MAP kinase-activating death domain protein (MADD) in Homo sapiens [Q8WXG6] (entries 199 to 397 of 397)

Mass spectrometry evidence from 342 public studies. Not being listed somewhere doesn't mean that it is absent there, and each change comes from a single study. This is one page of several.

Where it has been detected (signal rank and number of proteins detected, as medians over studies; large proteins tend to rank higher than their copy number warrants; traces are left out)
* renal proximal tubular epithelial cells (Homo sapiens with BK polyomavirus) [#4500 of 7500 (1 study)]
* BT-549 cells [#4400 of 7200 (2 studies, 3700 to 5100)]
* cerebral organoids [#4500 of 7500 (3 studies, 3400 to 4600)]
* prostate cancer organoids [#4400 of 7100 (1 study)]
* foreskin fibroblasts [#4900 of 8800 (1 study)]
* induced pluripotent stem cells [#4700 of 8000 (4 studies, 3700 to 5500)]
* kidney tubular epithelial cells [#5000 of 9200 (1 study)]
* HFFF2 cells (Homo sapiens with Human betaherpesvirus 5) [#4300 of 6800 (1 study)]
* MCF10A cells [#4500 of 7300 (2 studies, 4100 to 5000)]
* SUM159PT cells [#4500 of 7200 (1 study)]
* organotypic epidermis [#4400 of 6700 (1 study)]
* OCI-Ly1 cells [#4800 of 7900 (1 study)]
* HPAC cells [#4200 of 6100 (1 study)]
* HUVEC [#4800 of 7900 (2 studies, 3500 to 6000)]
* MEG-01 cells [#4600 of 7300 (2 studies, 4100 to 5100)]
* mammary xenograft tumor (Homo sapiens with Mus musculus) [#4900 of 8100 (1 study)]
* transplanted colon organoids [#4400 of 6700 (1 study)]
* CD8+ CAR-T cells [#4300 of 6400 (1 study)]
* MAST109 cells [#5000 of 8700 (1 study)]
* SW1990 cells [#4500 of 7000 (1 study)]
* glioblastoma cells [#4600 of 7200 (3 studies, 3800 to 6700)]
* H460 cells [#4400 of 6500 (1 study)]
* intestinal organoid monolayers [#4300 of 6300 (1 study)]
* Ramos cells [#4500 of 6800 (1 study)]
* U-87 MG cells [#4800 of 7900 (2 studies, 4400 to 5300)]
* PC-3 cells [#5000 of 8300 (2 studies, 4700 to 5200)]
* BT-20 cells [#4900 of 8100 (1 study)]
* HMy2.C1R cells [#4800 of 7700 (1 study)]
* embryonic stem cells [#5300 of 9200 (2 studies, 5100 to 5400)]
* colon organoids [#4800 of 7500 (1 study)]
* KCNR cells [#5200 of 8700 (1 study)]
* hTERT RPE-1 cells [#4900 of 7800 (2 studies, 4000 to 5900)]
* bone marrow mesenchymal stem cells [#4700 of 7100 (1 study)]
* Ishikawa cells [#4600 of 6800 (1 study)]
* HEK293 cells [#4900 of 7700 (8 studies, middle half 4300 to 5600)]
* valve interstitial cells [#4900 of 7600 (1 study)]
* SW1463 cells [#5300 of 8600 (1 study)]
* skin fibroblasts [#4900 of 7300 (2 studies, 3800 to 6000)]
* Calu-3 cells (Homo sapiens with Severe acute respiratory syndrome coronavirus 2) [#4900 of 7400 (1 study)]
* osteoblasts [#4800 of 7100 (1 study)]
* HAP1 cells [#5200 of 8300 (2 studies, 3900 to 6600)]
* DLD-1 cells [#5600 of 9300 (2 studies, 5200 to 6000)]
* cultured cancer cells [#5300 of 8300 (1 study)]
* SK-MEL-2 cells [#5200 of 8000 (1 study)]
* Calu-3 cells [#5000 of 7400 (1 study)]
* osteosarcoma cells [#5000 of 7100 (1 study)]
* glioma stem cells [#5500 of 8500 (2 studies, 4800 to 6100)]
* BE(2)-C cells [#5100 of 7400 (1 study)]
* lentoid bodies [#5600 of 8700 (1 study)]
* HEK293T cells [#5500 of 8100 (5 studies, 4000 to 7000)]
* NCI-H1975 cells [#5500 of 7900 (1 study)]
* NCI-H660 cells [#6100 of 9500 (1 study)]
* LPS141 cells [#5800 of 8200 (1 study)]
* trophectoderm-like cells [#5900 of 8600 (1 study)]
* Mast97 cells [#6000 of 8700 (1 study)]
* LNCaP cells [#6200 of 8800 (1 study)]

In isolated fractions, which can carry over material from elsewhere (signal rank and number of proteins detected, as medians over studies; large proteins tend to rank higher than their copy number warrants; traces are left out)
* cerebral cortex, synaptoneurosomes [#390 of 5400 (1 study)]
* angular gyrus, sarkosyl-insoluble fraction [#480 of 7500 (1 study)]
* angular gyrus, Sarkosyl-soluble fraction [#450 of 4000 (1 study)]
* seminal plasma, extracellular vesicles [#370 of 2200 (1 study)]
* Huh7 cells, cytoplasm [#1600 of 5700 (1 study)]

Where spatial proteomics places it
* cytosol [NCI-H727 cells]

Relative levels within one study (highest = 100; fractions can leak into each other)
* MCF7 cells 100, SK-BR-3 cells 82, LCC2 cells 68, HCC1187 cells 62, down to HCC1937 cells 46
* MCF7 cells 100, HCC1419 cells 94, SUM149PT cells 79, T47D cells 77, down to HCC38 cells 49
* MDA-MB-453 cells 100, MDA-MB-231 cells 99, MDA-MB-468 cells 93, SUM185PE cells 67, down to HCC2157 cells 47
* MM1 cells 100, OCI-AML2 cells 96, MM6 cells 94, MOLM-13 cells 82, down to THP-1 cells 26
* COR-L24 cells 100, TT cells 63, SU.86.86 cells 5
* MCF7 cells 100, K562 cells 55, SK-MEL-2 cells 52, Jurkat cells 44, down to NCI-H2030 cells 27
* AsPC-1 cells 100, Panc 10.05 cells 92, MIA PaCa-2 cells 69, HPAC cells 56, down to PANC-1 cells 32

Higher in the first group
* chromatin fraction of human BLaER1 cells | 24 h after induction vs uninduced, both DMSO vehicle | 3.6x (n=3)
* cortical neurons differentiated from human induced pluripotent stem cells vs neural progenitor cells differentiated from human induced pluripotent stem cells | neurons vs neural progenitor cells | quantified only in Neurons (n=6)
* 10-week cortical organoids differentiated from human induced pluripotent stem cells vs human induced pluripotent stem cells (UCLiOO017-A-1 line) | cortical organoids (IDMA medium) vs undifferentiated iPSCs | 10x (n=3)
* 10-week cortical organoids differentiated from human induced pluripotent stem cells vs human induced pluripotent stem cells (UCLiOO017-A-1 line) | cortical organoids (BrainPhys medium) vs undifferentiated iPSCs | 11x (n=3)
* human neural stem cells differentiated in culture for 14 days vs human neural stem cells in culture | 14 days of differentiation (PBS) vs undifferentiated | 2.4x (n=3)
* human DU145 prostate cancer cells | GC7 vs untreated | 2.2x (n=3)
* patient-derived GNS166 glioma stem cells cultured as adherent neural stem cell cultures | 5 µM FRB44 vs untreated | 1.6x (n=4)
* patient-derived GNS166 glioma stem cells cultured as adherent neural stem cell cultures | 5 µM FRB56 vs untreated | 1.7x (n=4)
* human Huh7 hepatoma cells | MERS-CoV infection (24 h) vs mock | 1.3x (n=3)
* human hiPSC-derived Ngn2-induced neurons vs human hiPSCs | Ngn2-induced neurons (18 days) vs hiPSCs | 5.4x (n=2)
* H9 human embryonic stem cells differentiating into induced neurons by NGN2 induction | day 2 vs day 0 of neuronal differentiation | 1.6x (n=2)
* H9 human embryonic stem cells differentiating into induced neurons by NGN2 induction | day 4 vs day 0 of neuronal differentiation | 1.4x (n=2)
* H9 human embryonic stem cells differentiating into induced neurons by NGN2 induction | day 6 vs day 0 of neuronal differentiation | 1.4x (n=2)
* H9 human embryonic stem cells differentiating into induced neurons by NGN2 induction | day 8 vs day 0 of neuronal differentiation | 1.5x (n=2); this study has 2 more such comparisons
* human iPSC-derived NGN2-induced glial-free excitatory neurons (igNeurons) differentiated from iPSCs | 9 days of differentiation vs undifferentiated iPSCs | 8.6x (n=3)
* human iPSC-derived NGN2-induced glial-free excitatory neurons (igNeurons) differentiated from iPSCs | day 40 neurons vs undifferentiated iPSCs | 23x (n=3)
* human iPSC-derived cells carrying doxycycline-inducible NGN2, cultured feeder-free | day 7 of neuronal induction vs undifferentiated iPSCs | 7.6x (n=3)
* human iPSC-derived cells carrying doxycycline-inducible NGN2, cultured feeder-free | day 14 of neuronal induction vs undifferentiated iPSCs | 9.1x (n=3)
* human induced pluripotent stem cells differentiated into keratinocytes in culture | day 17 of differentiation vs day 0 | 1.6x (n=5)
* human KOLF2.1J iPSCs differentiated into neurons in culture | day 3 of neuronal differentiation vs undifferentiated iPSCs | 2x (n=5)
* human KOLF2.1J iPSCs differentiated into neurons in culture | day 7 of neuronal differentiation vs undifferentiated iPSCs | 3.8x (n=5)
* human KOLF2.1J iPSCs differentiated into neurons in culture | day 10 of neuronal differentiation vs undifferentiated iPSCs | 5.5x (n=5)
* human KOLF2.1J iPSCs differentiated into neurons in culture | day 14 of neuronal differentiation vs undifferentiated iPSCs | 6.6x (n=5); this study has 2 more such comparisons
* immortalized human KM155C25 skeletal muscle satellite cells | differentiation day 3 (72 h) vs proliferating myoblasts (day -1) | 1.3x (n=3)
* immortalized human KM155C25 skeletal muscle satellite cells | differentiation day 4 (96 h) vs proliferating myoblasts (day -1) | 1.4x (n=3)
* human LUHMES cells differentiated towards neurons in culture | day 15 of differentiation vs day 0, wild type | 3.9x (n=3)
* human MDA-MB-231 triple-negative breast cancer cells | radioresistant vs parental (radiosensitive) | 1.7x (n=3)
* human PC3 prostate cancer cells vs human RWPE-1 benign prostate epithelial cells | PC3 prostate cancer cells vs benign RWPE-1 cells, both in MEM | 1.5x (n=3)
* human ReNcell neural stem cells differentiated into neurons | day 8 vs day 0 of neuronal induction, 2D culture | 1.5x (n=2)
* human ReNcell neural stem cells differentiated into neurons | day 18 vs day 0 of neuronal induction, 2D culture | 1.8x (n=2)
* human ReNcell neural stem cells differentiated into neurons | day 18 vs day 0 of neuronal induction, 3D culture | 1.5x (n=2)
* in vitro differentiated human SGBS adipocytes | 10 µM TBBPA vs DMSO (8 days) | 1.8x (n=4)
* in vitro differentiated human SGBS adipocytes | 10 µM TCBPA vs DMSO (8 days) | 1.5x (n=4)
* human SH-SY5Y neuroblastoma cells | differentiated vs undifferentiated, wild type | 2.3x (n=3)
* human SH-SY5Y neuroblastoma cells | retinoic acid then retinoic acid plus TPA in 10% FBS for 6 days vs undifferentiated | 1.9x (n=3)
* human SH-SY5Y neuroblastoma cells | retinoic acid in 3% FBS for 6 days vs undifferentiated | 1.7x (n=3)
* human SH-SY5Y neuroblastoma cells | retinoic acid then retinoic acid plus TPA in 3% FBS for 6 days vs undifferentiated | 1.7x (n=3)
* human SW1222 colorectal cancer cells | acidic pH 6.4 vs pH 7.4, both in hypoxia | 1.6x (n=3)

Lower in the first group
* human A375 melanoma cells | CR-1-31-B (10 nM, 36 h) vs DMSO | 1.7x (n=4)
* BRAF-inhibitor-resistant human A375R melanoma cells selected with PLX4032 | CR-1-31-B (10 nM, 36 h) vs DMSO | 1.5x (n=4)
* human A549 cells | PR8 wild-type influenza A virus infection vs mock | 1.8x (n=6)
* human A673 Ewing sarcoma cells with doxycycline-inducible EWSR1-FLI1 shRNA | doxycycline-induced EWSR1-FLI1 knockdown vs untreated | 1.5x (n=3)
* brain tissue from human donors | c9+FTLD-TDP vs healthy control | 1.8x (n=10)
* human CD4+ T cells infected in vitro with wild-type HIV-1 | tazemetostat vs DMSO, wild-type HIV-1 infection | 1.5x (n=6)
* human blood-derived endothelial colony forming cells expanded in culture | biallelic MADD mutations vs healthy controls | quantified only in healthy control (n=3)
* human blood-derived endothelial colony forming cells expanded in culture | biallelic MADD mutations vs heterozygous unaffected family members | quantified only in heterozygous family (n=3)
* human HCT-116 colon cancer cells | CB039 (24 h) vs DMSO | 1.6x (n=4)
* human HMC3 microglial cells | narciclasine (24 h) vs DMSO | 1.6x (n=3)
* human HT-1080 cells | NCGC-6782 (1 µM, 24 h) vs DMSO | 1.9x (n=4)
* proliferative early-passage human IMR90 lung fibroblasts | DMAG-17 (3 days) vs untreated | 2.2x (n=3)
* human NGN3-inducible iPSC-derived neurons (NGN3m line) differentiated in culture | day 5 vs day 3 of doxycycline-induced NGN3 differentiation | quantified only in Day 3 (n=3)
* human Ff-I01 iPSCs differentiated into hepatocyte-like cells in 2D culture | day 7 of differentiation vs day 0 iPSCs | 1.9x (n=3)
* human Ff-I01 iPSCs differentiated into hepatocyte-like cells in 2D culture | day 9 of differentiation vs day 0 iPSCs | 2.1x (n=3)
* human Ff-I01 iPSCs differentiated into hepatocyte-like cells in 2D culture | day 11 of differentiation vs day 0 iPSCs | 2x (n=3)
* human Ff-I01 iPSCs differentiated into hepatocyte-like cells in 2D culture | day 13 of differentiation vs day 0 iPSCs | 1.8x (n=3)
* human Ff-I01 iPSCs differentiated into hepatocyte-like cells in 2D culture | day 17 of differentiation vs day 0 iPSCs | 2.9x (n=2)
* human jejunal enteroids derived from adult stem cells | basal-out suspension culture vs Matrigel culture, both in differentiation medium for 6 days | 2.8x (n=4)
* human LM3 hepatocellular carcinoma cells | MALAT1 knockdown vs negative control | 1.7x (n=3)
* human MDA-MB-231 breast cancer cells | palbociclib (7 days) vs DMSO, in serum-containing medium | 1.6x (n=2)
* human MDA-MB-231 breast cancer cells | palbociclib (7 days) vs DMSO, serum-free medium for the last 24 h | 1.4x (n=3)
* human OMM2.5 uveal melanoma cells expressing Cas9 with a doxycycline-inducible CDS2 sgRNA | doxycycline-induced CDS2 knockout vs DMSO vehicle | 1.4x (n=3)
* human PaTu-8902 pancreatic cancer cells | 500 nM brequinar (7 days) vs DMSO | 1.9x (n=3)
* human PaTu-8902 pancreatic cancer cells | 5 uM brequinar (7 days) vs DMSO | 2.1x (n=3)
* human RD-ES Ewing sarcoma cells with doxycycline-inducible EWSR1-FLI1 shRNA | doxycycline-induced EWSR1-FLI1 knockdown vs untreated | 1.6x (n=3)
* human SH-SY5Y neuroblastoma cells | differentiation for 10 days vs undifferentiated, wild type | 1.9x (n=3)
* human SUM159 breast cancer cells | MZ1-resistant vs parental | 1.7x (n=4)

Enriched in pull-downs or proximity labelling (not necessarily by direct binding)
* streptavidin pull-downs of biotinylated proteins from human cells with doxycycline-inducible TurboID fusions | RAF1-TurboID vs GFP-TurboID, both in full medium | 2.2x (n=3)
* APEX2 proximity-labelling streptavidin pull-downs from human HEK293 Flp-In T-REx cells | APEX2-ULK1 vs APEX2 alone, both with FIP200 siRNA | 5.1x (n=3)
* streptavidin pull-downs of biotinylated proteins from human HEK293 DPP9 knockout Flp-In T-REx cells | HA-miniTurboID-DPP9 S730A pull-down vs cells without bait, both with thapsigargin | 9.7x (n=2)
* anti-FLAG pull-downs from human Huh7 cells expressing FLAG-tagged dengue virus envelope protein | wild-type envelope pull-down vs control pull-down | quantified only in Huh7 WT E (n=3)
* anti-FLAG pull-downs from human Huh7 cells expressing FLAG-tagged dengue virus envelope protein | E273T envelope pull-down vs control pull-down | quantified only in Huh7 E273T (n=3)
* streptavidin pull-downs of biotinylated proteins from human Jurkat T cells | Kv1.3-TurboID fusion pull-down vs non-TurboID control pull-down | quantified only in Kv1.3-TurboID (n=3)
* streptavidin pull-downs of biotinylated proteins from human MRC-5/hTERT lung fibroblasts expressing TurboID fusions | IFNAR2-TurboID vs Lyn11-GFP-TurboID, both with IFN-α2 for 20 min | 3.3x (n=3)
* streptavidin pull-downs of biotinylated proteins from human MRC-5/hTERT lung fibroblasts expressing TurboID fusions | STAT2-TurboID vs TurboID-GFP, no IFN-α2 | 4.5x (n=3)
* streptavidin pull-downs of biotinylated proteins from human MRC-5/hTERT lung fibroblasts expressing TurboID fusions | STAT2-TurboID vs TurboID-GFP, both with IFN-α2 for 120 min | 3.7x (n=3)
* streptavidin pull-downs of biotinylated proteins from human MRC-5/hTERT lung fibroblasts expressing TurboID fusions | TYK2-TurboID vs TurboID-GFP-NES, no IFN-α2 | 3.1x (n=3)
* streptavidin pull-downs of biotinylated proteins from human MRC-5/hTERT lung fibroblasts expressing TurboID fusions | TYK2-TurboID vs TurboID-GFP-NES, both with IFN-α2 for 20 min | 5.8x (n=3)
* anti-ITM2B immunoprecipitates from post-mortem human retina | mouse anti-ITM2B pull-down vs mouse IgG control | 6.8x (n=3, technical repeats)
* streptavidin pull-downs from human RPMI8226 cells expressing TurboID-CSN5 | TurboID-CSN5 with biotin vs without biotin | 2.2x (n=3)

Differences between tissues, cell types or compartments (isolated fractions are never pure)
* extracellular vesicles isolated by density gradient from postmortem brain tissue of individuals with Alzheimer's disease | density fraction 4 (endo-lysosomal-enriched EVs) vs fraction 1 (plasma membrane-enriched EVs) | 2.7x higher (n=8)
* Homo sapiens CD4+ T cells | nucleus vs cytosol, resting cells | 3.3x lower (n=3)
* Homo sapiens CD4+ T cells | membrane/organelle fraction vs cytosol, resting cells | 1.7x lower (n=3)
* Homo sapiens | foreskin fibroblasts vs HS980 embryonic stem cells | 1.4x higher (n=3)
* Homo sapiens | HT-29 cells vs iPSCs | 1.5x higher (n=3)
* laser-microdissected formalin-fixed post-mortem human brain tissue | white matter vs cortex in control brain | 10x lower (n=3)

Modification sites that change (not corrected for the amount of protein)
* S1059 phosphorylation (Q8WXG6): human RPE1 epithelial cells | DYRK1B-SFB overexpression (doxycycline, 36 h) vs DYRK1B control line | 1.6x higher (n=2)
* S1059 phosphorylation (Q8WXG6): human pluripotent stem cells differentiating into cerebral organoids | 8 days vs 0 min of differentiation | 1.7x higher (n=4)
* S1239 phosphorylation (Q8WXG6): human retinal pigment epithelial cells | USP7 inhibitor (2 h) vs untreated | 1.4x higher (n=3)
* S1239 phosphorylation (Q8WXG6): human retinal pigment epithelial cells | USP7 inhibitor (4 h) vs untreated | 1.5x higher (n=2)
* S1239 phosphorylation (Q8WXG6): human SW837 colorectal cancer cells | MRTX1257 (72 h) vs DMSO | 1.4x lower (n=4)
* S1241 phosphorylation (Q8WXG6): human retinal pigment epithelial cells | USP7 inhibitor (2 h) vs untreated | 2.1x higher (n=3)
* S1241 phosphorylation (Q8WXG6): human retinal pigment epithelial cells | USP7 inhibitor (4 h) vs untreated | 3.3x higher (n=2)
* S1241 phosphorylation (Q8WXG6): human retinal pigment epithelial cells | okadaic acid vs untreated | 2.6x higher (n=3)
* S1241 phosphorylation (Q8WXG6): human SW837 colorectal cancer cells | MRTX1257 (72 h) vs DMSO | 1.5x lower (n=4)
* S1270 phosphorylation (Q8WXG6): human HCT116 cells | Salmonella infection (30 min) vs uninfected | 2.8x higher (n=3)
* S1270 phosphorylation (Q8WXG6): human HCT116 cells | Salmonella infection (2 h) vs uninfected | 2.4x higher (n=3)
* S1270 phosphorylation (Q8WXG6): human MIA PaCa-2 pancreatic cancer cells | MRTX1257 (24 h) vs DMSO | 1.6x lower (n=4)
* S1270 phosphorylation (Q8WXG6): human PANC-1 pancreatic carcinoma cells | vvDD-IL2 vaccinia virus infection vs mock | 1.3x lower (n=4)
* S1270 phosphorylation (Q8WXG6): human pluripotent stem cells differentiating into cerebral organoids | 8 days vs 0 min of differentiation | 1.7x higher (n=4)
* S237 phosphorylation (Q8WXG6): human HaCaT cells | 10% serum (10 min) vs untreated | 23x higher (n=4)
* S689 and/or S692 phosphorylation (Q8WXG6): human foreskin fibroblast HFF-1 cells | monkeypox virus infection (24 h) vs mock | quantified only in MPXV 24 h (n=5)
* S692 phosphorylation (Q8WXG6): human PANC-1 pancreatic carcinoma cells | vvDD-IL2 vaccinia virus infection vs mock | 1.6x higher (n=4)
* S813 phosphorylation (Q8WXG6): human 5637 bladder cancer cells | hypoxia and glucose deprivation vs normoxia and glucose-replete | 2.6x higher (n=3)
* S813 phosphorylation (Q8WXG6): human cardiac myocytes (HCM) in culture | 10% serum (10 min) vs untreated | 2x higher (n=4)
* S813 phosphorylation (Q8WXG6): human DLD-1 cells | 10% serum (10 min) vs untreated | 1.7x higher (n=4)
* S813 phosphorylation (Q8WXG6): human NCI-H358 lung cancer cells | MRTX1257 (24 h) vs DMSO | 1.4x lower (n=4)
* S813 phosphorylation (Q8WXG6): human HCT116 cells | Salmonella infection (30 min) vs uninfected | 4x higher (n=3)
* S813 phosphorylation (Q8WXG6): human HCT116 cells | Salmonella infection (2 h) vs uninfected | 2.2x higher (n=3)
* S813 phosphorylation (Q8WXG6): human HCT116 cells | Salmonella infection for 2 h vs 30 min | 1.8x lower (n=3)
* S813 phosphorylation (Q8WXG6): human ML-1 cells | 10% serum (10 min) vs untreated | 1.7x higher (n=4)
* S813 phosphorylation (Q8WXG6): human retinal pigment epithelial cells | USP7 inhibitor (2 h) vs untreated | 3.5x higher (n=3)
* S813 phosphorylation (Q8WXG6): human retinal pigment epithelial cells | USP7 inhibitor (4 h) vs untreated | 4.5x higher (n=2)
* S813 phosphorylation (Q8WXG6): human retinal pigment epithelial cells | okadaic acid vs untreated | 3.4x higher (n=3)
* S818 phosphorylation (Q8WXG6): human BL-2 Burkitt lymphoma cells | 30 min anti-IgM stimulation vs unstimulated, both with DMSO solvent | 2.4x higher (n=2)
* S818 phosphorylation (Q8WXG6): human HaCaT cells | 10% serum (10 min) vs untreated | 5.8x higher (n=4)
* S818 phosphorylation (Q8WXG6): human OVCAR5 ovarian cancer cells | cisplatin for 24 h vs untreated, V5-CT45 cells | 1.9x higher (n=4)
* S818 phosphorylation (Q8WXG6): human skin-derived mast cells cultured from skin | SCF (8 min) vs untreated | 5.8x higher (n=3)
* S818 phosphorylation (Q8WXG6): human skin-derived mast cells cultured from skin | SCF (30 min) vs untreated | 5.2x higher (n=3)
* S818 phosphorylation (Q8WXG6): human skin-derived mast cells cultured from foreskin tissue | SCF (8 min) vs untreated | 5.8x higher (n=3)
* S818 phosphorylation (Q8WXG6): human skin-derived mast cells cultured from foreskin tissue | SCF (30 min) vs untreated | 5.2x higher (n=3)
* S820 phosphorylation (Q8WXG6): human HaCaT cells | 10% serum (10 min) vs untreated | 2.4x lower (n=4)
* S820 phosphorylation (Q8WXG6): human OVCAR5 ovarian cancer cells | cisplatin for 24 h vs untreated, V5-CT45 cells | 3.7x higher (n=4)
* S820 phosphorylation (Q8WXG6): human SW837 colorectal cancer cells | MRTX1257 (72 h) vs DMSO | 1.4x lower (n=4)
* S830 phosphorylation (Q8WXG6): human HepG2 cells | 10% serum (10 min) vs untreated | 16x lower (n=4)
* S862 phosphorylation (Q8WXG6): human DLD-1 cells | 10% serum (10 min) vs untreated | 1.8x lower (n=4)
* S921 phosphorylation (Q8WXG6): human SW-480 colorectal adenocarcinoma cells | LB-100 (4 µM, 12 h) vs untreated | 3.4x higher (n=4)
* S930 phosphorylation (Q8WXG6): human HaCaT cells | 10% serum (10 min) vs untreated | 2.4x lower (n=4)
* T1061 phosphorylation (Q8WXG6): washed blood platelets from healthy adult volunteers | CRP-XL (10 µg/ml, 5 min) vs resting | 1.4x higher (n=5)
* T1237 phosphorylation (Q8WXG6): washed blood platelets from healthy adult volunteers | CRP-XL (10 µg/ml, 5 min) vs resting | 1.6x lower (n=5)
* T1237 phosphorylation (Q8WXG6): human RPE1 epithelial cells | DYRK1B-SFB overexpression (doxycycline, 36 h) vs DYRK1B control line | 1.5x lower (n=2)